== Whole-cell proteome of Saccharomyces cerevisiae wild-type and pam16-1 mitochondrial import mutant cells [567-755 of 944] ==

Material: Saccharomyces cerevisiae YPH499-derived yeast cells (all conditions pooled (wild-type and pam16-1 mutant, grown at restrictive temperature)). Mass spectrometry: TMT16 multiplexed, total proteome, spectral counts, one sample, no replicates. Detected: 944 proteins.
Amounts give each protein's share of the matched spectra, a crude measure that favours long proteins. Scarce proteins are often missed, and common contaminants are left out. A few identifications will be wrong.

gene	amount (%)
TRX3	0.047
DCS1	0.047
MEF1	0.047
VHS2	0.047
SEC13	0.047
PHO5/PHO3/PHO11/…	0.047
TIF1	0.047
TUP1	0.047
CIT2	0.047
CDC37	0.047
MRPL13	0.047
TPS1	0.047
COQ5	0.047
ADE4	0.047
RPL3	0.047
TOS1	0.047
PAR32	0.041
RTN2	0.041
RTN1	0.041
MRPS17	0.041
SDS23	0.041
RPT2	0.041
UBP6	0.041
RPO26	0.041
SEC17	0.041
YRB1	0.041
DSK2	0.041
YML079W	0.041
ISD11	0.041
IGO2	0.041
MIX17	0.041
UBC4/UBC5	0.041
LSB3	0.041
RPL39	0.041
NOP10	0.041
HAM1	0.041
RIP1	0.041
YRB2	0.041
SAC6	0.041
YCP4	0.041
SSD1	0.041
URA6	0.041
FRS2	0.041
HEM13	0.041
RPL18A/RPL18B	0.041
MIS1	0.041
SSA3	0.041
GPD2	0.041
TRP3	0.041
HTS1	0.041
VAS1	0.041
MRP1	0.041
KRS1	0.041
DBP5	0.041
ESS1	0.041
CDC60	0.041
GUT2	0.041
GLN1	0.041
RPC19	0.041
SCS2	0.041
MXR1	0.041
CRP1	0.041
NDI1	0.041
OPI10	0.041
SSP120	0.041
SNF7	0.041
RPN10	0.041
PIN4	0.041
SCW10	0.041
RSM23	0.041
RPP1A	0.034
LSM6	0.034
RPL8A	0.034
RPS26A/RPS26B	0.034
AIM29	0.034
CAF20	0.034
HBN1	0.034
GIM4	0.034
TAF14	0.034
MOT2	0.034
SRP21	0.034
POT1	0.034
NPC2	0.034
FSF1	0.034
GAS5	0.034
RPL33B	0.034
POB3	0.034
YHM2	0.034
TAF12	0.034
REG1	0.034
SUB1	0.034
MRPS12	0.034
GON7	0.034
MIC19	0.034
PRE9	0.034
RPL34B/RPL34A	0.034
TPM2	0.034
CCS1	0.034
SER3	0.034
VMA7	0.034
LEO1	0.034
STB3	0.034
YLR361C-A	0.034
MXR2	0.034
AZF1	0.034
PRE1	0.034
MRT4	0.034
DOG2/DOG1	0.034
CBR1	0.034
AIM3	0.034
NCL1	0.034
MAP2	0.034
SUP45	0.034
SHB17	0.034
MRPS5	0.034
COX13	0.034
CCT3	0.034
YJU3	0.034
RNQ1	0.034
MBR1	0.034
SCL1	0.034
SRV2	0.034
NUC1	0.034
PAI3	0.034
CAM1	0.034
END3	0.034
ERG26	0.034
SNU13	0.034
CIR2	0.034
PSP2	0.034
NIF3	0.034
AYR1	0.034
BRE5	0.034
MRPS16	0.034
NAS6	0.034
PAM16	0.034
YLR179C	0.034
NIT3	0.034
MPD1	0.034
PFY1	0.034
DOT5	0.034
AIM21	0.034
PTC5	0.034
HEM1	0.034
FPR4	0.034
ADE16	0.034
TIM11	0.034
PCS60	0.027
VRP1	0.027
GLY1	0.027
QCR10	0.027
IMG2	0.027
PMU1	0.027
TOM20	0.027
ACP1	0.027
BMH1	0.027
CDC10	0.027
PPH21/PPH22	0.027
CKS1	0.027
RPB5	0.027
THR1	0.027
PHO8	0.027
RPL37B	0.027
LSM12	0.027
RPS1A	0.027
DED81	0.027
SIP5	0.027
SRP14	0.027
RSM18	0.027
RDI1	0.027
TIF11	0.027
MRPL37	0.027
ECM15	0.027
MRPL6	0.027
RPB10	0.027
MSW1	0.027
YPR010C-A	0.027
RPL4B	0.027
PNO1	0.027
TIF6	0.027
YOR131C	0.027
SUB2	0.027
POS5	0.027
PIN3	0.027
TAF9	0.027
SDH7	0.027
PPN1	0.027
TRM112	0.027
MSO1	0.027